## TSC22D1 TSC22 domain family protein 1, Homo sapiens [Q15714] (entries 1 to 186 of 372)

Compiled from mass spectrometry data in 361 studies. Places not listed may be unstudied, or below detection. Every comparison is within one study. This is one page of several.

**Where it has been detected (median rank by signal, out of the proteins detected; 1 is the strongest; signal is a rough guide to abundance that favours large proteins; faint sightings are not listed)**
  parietal cortex; rank 520 of 3700 (1 study)
  endometrium; rank 690 of 4000 (1 study)
  iPSC-derived dopaminergic neurons; rank 1200 of 8800 (1 study)
  occipital cortex; rank 800 of 3800 (1 study)
  neural retina; rank 370 of 810 (1 study)
  temporal lobe; rank 820 of 3800 (1 study)
  middle temporal gyrus; rank 780 of 3200 (1 study)
  telencephalic organoids; rank 1100 of 5900 (1 study)
  sensorimotor cortex; rank 780 of 3200 (1 study)
  mammary xenograft tumor (Homo sapiens with Mus musculus); rank 1300 of 8100 (1 study)
  colon cancer cells; rank 1300 of 6100 (1 study)
  SW48 cells; rank 1100 of 3400 (1 study)
  high-grade glioma; rank 1300 of 4600 (1 study)
  frontal cortex; rank 1200 of 3900 (4 studies, 570 to 2800)
  medulla oblongata; rank 1100 of 2900 (1 study)
  white matter; rank 1500 of 5200 (2 studies, 1300 to 1700)
  colon organoids; rank 1900 of 7500 (1 study)
  induced neurons; rank 1900 of 7600 (3 studies, 1900 to 4700)
  pheochromocytoma cells; rank 1300 of 3600 (1 study)
  prefrontal cortex; rank 1600 of 5100 (2 studies, 770 to 2400)
  hESC-derived organoids; rank 1900 of 7200 (1 study)
  iPSC-derived neuronal cells; rank 2000 of 7600 (1 study)
  OVCAR-3 cells; rank 2000 of 7300 (3 studies, 1300 to 5000)
  neurons; rank 1800 of 5800 (1 study)
  motor cortex; rank 1300 of 3000 (1 study)
  bone marrow mesenchymal stromal cells; rank 1800 of 5800 (1 study)
  stem cell-derived islets; rank 1600 of 4700 (1 study)
  pancreatic stellate cells; rank 870 of 1300 (1 study)
  RPE-1 cells; rank 1600 of 4600 (1 study)
  renal proximal tubular epithelial cells; rank 2100 of 7500 (1 study)
  renal proximal tubular epithelial cells (Homo sapiens with BK polyomavirus); rank 2100 of 7500 (1 study)
  PANC-1 and stellate cell co-culture; rank 1100 of 2000 (1 study)
  iPSC-derived midbrain dopaminergic neurons; rank 2100 of 6800 (2 studies, 1700 to 2400)
  granulosa cells; rank 1900 of 5700 (1 study)
  double-positive cells; rank 1900 of 5800 (1 study)
  colorectal tumor; rank 2500 of 10000 (1 study)
  neural stem cell spheroids; rank 1300 of 2600 (1 study)
  cerebral cortex; rank 2000 of 6200 (2 studies)
  stem cell-derived cerebral organoids; rank 1900 of 5600 (1 study)
  jejunal enteroids; rank 2200 of 6700 (1 study)
  cerebellum; rank 1700 of 3900 (1 study)
  coronary artery smooth muscle cells; rank 1600 of 3600 (2 studies, 1500 to 1800)
  mitral valve; rank 1500 of 3000 (1 study)
  brain; rank 1900 of 4700 (5 studies, 900 to 2500)
  Huh7 xenograft tumor (Homo sapiens with Mus musculus); rank 1800 of 4400 (1 study)
  ARPE-19 cells; rank 2500 of 8300 (1 study)
  substantia nigra; rank 2000 of 5000 (2 studies, 1400 to 2600)
  cultured adipocytes; rank 2200 of 6000 (1 study)
  iPSC-derived astrocytes (Homo sapiens with JC polyomavirus); rank 2500 of 7600 (1 study)
  heart; rank 1500 of 2800 (1 study)
  umbilical vein endothelial cells; rank 2200 of 6200 (2 studies, 780 to 3700)
  hTERT RPE-1 cells; rank 2400 of 7100 (3 studies, 1800 to 3900)
  neural progenitor cells; rank 2500 of 7300 (3 studies, 2100 to 3900)
  THP-1 macrophages; rank 1700 of 3300 (4 studies, 190 to 3800)
  articular chondrocytes; rank 2500 of 7200 (1 study)
  skin; rank 1700 of 3200 (2 studies, 1400 to 1900)
  temporal cortex; rank 2200 of 5300 (1 study)
  Hs 766T cells; rank 1600 of 2700 (1 study)
  EBC-1 cells; rank 2100 of 5000 (2 studies, 1700 to 2500)
  iPSC-derived cortical neurons; rank 2200 of 5500 (2 studies, 2000 to 2500)
  hippocampal graft (Homo sapiens with Mus musculus); rank 2700 of 7600 (1 study)
  melanoma cells; rank 2600 of 7400 (1 study)
  KURAMOCHI cells; rank 2200 of 5100 (1 study)
  colorectal cancer organoids; rank 2400 of 6200 (1 study)
  hippocampus; rank 2100 of 4700 (2 studies, 930 to 3300)
  medulloblastoma tumor; rank 2800 of 8300 (1 study)
  SW480 cells; rank 2800 of 7900 (5 studies, 1700 to 5000)
  synovial fibroblasts; rank 2000 of 4100 (2 studies, 1300 to 2700)
  pluripotent stem cell-derived neurons; rank 2000 of 4100 (1 study)
  MelJuSo cells; rank 2600 of 6700 (1 study)
  cerebral organoids; rank 2700 of 6800 (5 studies, 1900 to 4000)
  NCI-H1650 cells; rank 1900 of 3300 (1 study)
  urothelial cells; rank 2800 of 7500 (1 study)
  PANC-1 cells; rank 2900 of 7800 (3 studies, 1300 to 4200)
  AsPC-1 cells; rank 1600 of 2500 (1 study)
  craniopharyngioma; rank 2400 of 5300 (1 study)
  cardiac organoids; rank 2700 of 6600 (1 study)
  LOUCY cells; rank 2000 of 3600 (1 study)
  urothelial cells (Homo sapiens with BK polyomavirus); rank 2900 of 7500 (1 study)
  DLD-1 cells; rank 2700 of 6400 (4 studies, 2100 to 4400)
  HT-29 cells; rank 2900 of 7500 (5 studies, 2200 to 4800)
  iPSC-derived neural cells; rank 3100 of 8300 (1 study)
  WM-266-4 cells; rank 1700 of 2500 (1 study)
  BT-474 cells; rank 3100 of 8000 (2 studies, 3000 to 3200)
  testis; rank 2600 of 5700 (1 study)
  MRC-5 cells; rank 2400 of 4700 (2 studies, 2000 to 2800)
  HPAF-II cells; rank 2500 of 4900 (1 study)
  BeWo b30 cells; rank 2200 of 4000 (1 study)
  143B cells; rank 2400 of 4500 (1 study)
  IMR-90 cells; rank 3000 of 7500 (1 study)
  PC-3 cells; rank 3100 of 7500 (3 studies, 2800 to 4000)
  jejunal enterocytes; rank 2800 of 6200 (1 study)
  LS180 cells; rank 3700 of 11000 (1 study)
  A549-ACE2 cells (Homo sapiens with Severe acute respiratory syndrome coronavirus 2); rank 2500 of 4800 (1 study)
  A549-ACE2 cells; rank 2300 of 4300 (1 study)
  mesenchymal stem cells; rank 3100 of 7500 (1 study)
  left atrium; rank 2600 of 5300 (1 study)
  brain organoids (Homo sapiens with Oropouche virus); rank 2600 of 5200 (1 study)
  MDA-MB-231 cells; rank 2900 of 6300 (10 studies, middle half 2300 to 3600)
  A549-ACE2 cells (Homo sapiens with Severe acute respiratory syndrome-related coronavirus); rank 2500 of 4800 (1 study)
  HFFF-TERT fibroblasts (Homo sapiens with human cytomegalovirus); rank 2700 of 5800 (1 study)
  MRC-5 cells (Homo sapiens with Simian adenovirus Y25 with Severe acute respiratory syndrome coronavirus 2); rank 2800 of 5900 (1 study)
  BT-20 cells; rank 3300 of 8100 (1 study)
  right atrium; rank 2700 of 5300 (1 study)
  gingival fibroblasts (Homo sapiens with Human alphaherpesvirus 1); rank 2600 of 5200 (1 study)
  adipose tissue mast cells; rank 2000 of 3000 (1 study)
  HUVEC; rank 3500 of 8900 (2 studies, 2400 to 4700)
  MIA PaCa-2 cells; rank 2900 of 6100 (7 studies, 2300 to 4900)
  iPSC-derived astrocytes; rank 3100 of 6800 (3 studies, 2000 to 4600)
  H1299 cells; rank 3300 of 7500 (2 studies, 1800 to 4700)
  dermal fibroblasts; rank 2900 of 5700 (6 studies, 1700 to 4200)
  NCI-H1568 cells; rank 3200 of 7200 (1 study)
  dental pulp stem cells; rank 2500 of 4400 (1 study)
  aortic valve; rank 2400 of 3800 (1 study)
  A549 cells; rank 3400 of 8000 (9 studies, middle half 2600 to 4900)
  femoral artery; rank 2300 of 3600 (1 study)
  Capan-2 cells; rank 2300 of 3700 (2 studies, 1400 to 3300)
  medulloblastoma; rank 3400 of 7700 (2 studies, 2800 to 4000)
  HCT116 cells; rank 3000 of 5700 (22 studies, middle half 2100 to 3600)
  HFFF-TERT fibroblasts (Homo sapiens with Human betaherpesvirus 5); rank 3300 of 7000 (2 studies, 3100 to 3400)
  neural stem cells; rank 3600 of 8400 (2 studies, 2000 to 5200)
  embryonic stem cells; rank 3700 of 9000 (3 studies, 3200 to 5300)
  SaOS-2 cells; rank 2900 of 5400 (2 studies, 1200 to 4600)
  keratinocytes; rank 2400 of 3700 (2 studies, 2300 to 2500)
  NT2-D1 cells; rank 2800 of 4800 (1 study)
  aortic smooth muscle cells; rank 2900 of 5300 (1 study)
  LS174T cells; rank 2400 of 3500 (1 study)
  SH-SY5Y cells; rank 3500 of 7300 (8 studies, middle half 3000 to 4400)
  A549 cells (Homo sapiens with Severe acute respiratory syndrome coronavirus 2); rank 3100 of 6000 (2 studies, 2700 to 3600)
  cancer cell lines; rank 3500 of 7300 (1 study)
  ovarian tumor; rank 3700 of 8100 (2 studies, 2900 to 4400)
  Kasumi-1 cells; rank 2600 of 4200 (1 study)
  jejunal mucosa; rank 3300 of 6400 (1 study)
  iPSC-derived cardiac cells; rank 3400 of 6800 (1 study)
  NCI-H1975 cells; rank 3600 of 7900 (1 study)
  MCF10A cells; rank 3700 of 8300 (2 studies)
  LX-2 cells; rank 3500 of 7300 (2 studies, 1900 to 5100)
  EGI-1 cells; rank 3100 of 5800 (1 study)
  HaCaT cells; rank 3600 of 7700 (2 studies, 3600 to 3700)
  retinal pigment epithelium; rank 3500 of 7100 (1 study)
  lymphoma cell lines; rank 4000 of 9100 (1 study)
  DAOY cells; rank 3500 of 7000 (1 study)
  lung; rank 3100 of 5300 (4 studies, 1700 to 4000)
  OV81.2 cells; rank 3600 of 7200 (1 study)
  differentiated neural progenitor cells; rank 3300 of 5900 (1 study)
  Hs 578T cells; rank 3200 of 5500 (1 study)
  LS1034 cells; rank 3800 of 7900 (1 study)
  foreskin fibroblasts; rank 3700 of 7200 (1 study)
  AGS cells; rank 3200 of 5300 (3 studies, 2700 to 4500)
  A375 cells; rank 3500 of 6200 (5 studies, 1800 to 4900)
  HEK293T cells; rank 4000 of 8500 (7 studies, 1800 to 6000)
  DKFZ-BT40 cells; rank 3300 of 5600 (1 study)
  choroid plexus organoids; rank 3500 of 6300 (1 study)
  Mast97 cells; rank 4100 of 8700 (1 study)
  U2OS cells; rank 4100 of 8300 (4 studies, 2600 to 5500)
  SK-MEL-147 cells; rank 4000 of 8000 (1 study)
  aortic endothelial cells; rank 4100 of 8600 (1 study)
  MCF7 and T47D cells; rank 3800 of 7400 (1 study)
  pancreatic neuroendocrine neoplasm; rank 3700 of 7000 (1 study)
  cortical organoids; rank 3100 of 4900 (3 studies, 2700 to 3200)
  A2780 cells; rank 3900 of 7600 (2 studies, 3000 to 4900)
  glioma stem cells; rank 4200 of 8500 (2 studies, 3700 to 4700)
  HEK293 cells; rank 3800 of 7100 (6 studies, 120 to 5400)
  MAST109 cells; rank 4200 of 8700 (1 study)
  liver endothelial cells; rank 4200 of 8400 (1 study)
  NIH:OVCAR-3 cells; rank 3200 of 4900 (1 study)
  iPSC-derived retinal pigment epithelium; rank 4000 of 7600 (1 study)
  valve interstitial cells; rank 4000 of 7600 (1 study)
  SNU-C5 cells; rank 4100 of 8000 (1 study)
  iPSC-derived cardiomyocytes; rank 3700 of 6500 (3 studies, 3400 to 5400)
  perirhinal cortex; rank 3200 of 4900 (1 study)
  fibroblasts (Homo sapiens with human cytomegalovirus); rank 3700 of 6600 (1 study)
  HBEC3-KT cells; rank 3100 of 4600 (1 study)
  LM2 cells; rank 4000 of 7400 (1 study)
  left ventricle; rank 3600 of 6100 (2 studies, 2500 to 4800)
  head and neck squamous cell carcinoma tumor; rank 4400 of 9200 (1 study)
  U-87 MG cells; rank 4000 of 7400 (1 study)
  KCNR cells; rank 4400 of 8700 (1 study)
  iPSC-derived neurons; rank 4000 of 7400 (4 studies, 760 to 5300)
  breast; rank 4000 of 7300 (1 study)
  SW620 cells; rank 3600 of 5700 (2 studies, 1900 to 5200)
  fibroblasts; rank 3700 of 6000 (2 studies, 2700 to 4700)
  MCF-7 cells; rank 4100 of 7400 (11 studies, middle half 2300 to 4800)
  Merkel cell carcinoma xenograft tumor (Homo sapiens with Mus musculus); rank 4900 of 11000 (1 study)
  CD34+ hematopoietic stem/progenitor cells; rank 4000 of 7000 (1 study)
  PSN1 cells; rank 4500 of 8900 (1 study)